Polypeptide N-acetylgalactosaminyltransferase (POC1B-GALNT4) in Homo sapiens

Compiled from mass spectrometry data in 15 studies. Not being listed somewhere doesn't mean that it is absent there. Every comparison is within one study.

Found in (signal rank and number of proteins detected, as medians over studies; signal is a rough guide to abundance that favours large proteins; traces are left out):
- HT-1080 cells [no. 2900 of 8900 (1 study)]
- SW1463 cells [no. 3000 of 8600 (1 study)]
- iPSC-derived cardiomyocytes [no. 4000 of 11000 (1 study)]
- A549-ACE2 cells [no. 3200 of 6300 (1 study)]
- A549-ACE2 cells (Homo sapiens with Severe acute respiratory syndrome coronavirus 2) [no. 3300 of 6300 (1 study)]
- bronchoalveolar lavage fluid [no. 3100 of 4600 (1 study)]
- MCF-7 cells [no. 4000 of 7800 (1 study)]
- ARPE-19 cells [no. 4900 of 8300 (1 study)]
- MIA PaCa-2 cells [no. 5200 of 8600 (1 study)]

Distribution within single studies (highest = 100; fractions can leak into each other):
- pancreas cancer cell lines 100, large intestine cancer cell lines 72, soft tissue cancer cell lines 64, stomach cancer cell lines 59, down to haematopoietic and lymphoid cancer cell lines 22
- MDA-MB-231 cells 100, HCC1937 cells 58, BT-549 cells 57, SUM185PE cells 50, down to HCC1599 cells 41
- CCRF-HSB-2 cells 100, TALL-104 cells 65, ALL-SIL cells 54, CCRF-SB cells 31, down to P12-ICHIKAWA cells 7

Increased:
- day 7 of differentiation vs day 0 iPSCs, in human Ff-I01 iPSCs differentiated into hepatocyte-like cells in 2D culture: 2.3× (n=3)
- day 9 of differentiation vs day 0 iPSCs, in human Ff-I01 iPSCs differentiated into hepatocyte-like cells in 2D culture: 2.1× (n=3)
- day 11 of differentiation vs day 0 iPSCs, in human Ff-I01 iPSCs differentiated into hepatocyte-like cells in 2D culture: 1.9× (n=3)
- day 13 of differentiation vs day 0 iPSCs, in human Ff-I01 iPSCs differentiated into hepatocyte-like cells in 2D culture: 3.3× (n=3); this study has 2 more such comparisons
- day 59 duct-like organoids vs day 13 pancreatic progenitors, in pancreatic cells differentiated in vitro from human embryonic stem cell line HUES8: 4.7× (n=3)

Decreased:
- large cell neuroendocrine carcinoma vs adenocarcinoma, in early-stage non-small cell lung cancer tumours: 1.9× (n=10)

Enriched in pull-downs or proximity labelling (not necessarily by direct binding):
- x-alk-IAA probe with UV vs DMSO vehicle, in neutravidin pull-downs of clicked probe-labeled proteins from human epithelial cancer cells: quantified only in x-alk-IAA UV (n=4)
- x-alk-IAA probe with UV vs without UV, in neutravidin pull-downs of clicked probe-labeled proteins from human epithelial cancer cells: quantified only in x-alk-IAA UV (n=4)

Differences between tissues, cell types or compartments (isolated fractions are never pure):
- membrane/organelle fraction vs cytosol, resting cells, in Homo sapiens CD4+ T cells: 3.9× higher (n=3)